# I79_019962 – Wiskott-Aldrich syndrome protein family member in Cricetulus griseus [G3I8T3]

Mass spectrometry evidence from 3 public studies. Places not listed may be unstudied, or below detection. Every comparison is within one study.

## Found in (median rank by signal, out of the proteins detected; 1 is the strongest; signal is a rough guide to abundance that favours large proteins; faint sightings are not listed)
* CHO-K1 cells | #1900 of 5000 (2 studies, 1600 to 2300)
* CHO-K1GS cells | #3100 of 4700 (1 study)

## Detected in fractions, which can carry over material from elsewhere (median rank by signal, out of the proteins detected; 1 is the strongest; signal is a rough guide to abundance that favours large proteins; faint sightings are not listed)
* CHO cells, subcellular fractions pooled | #1300 of 4600 (1 study)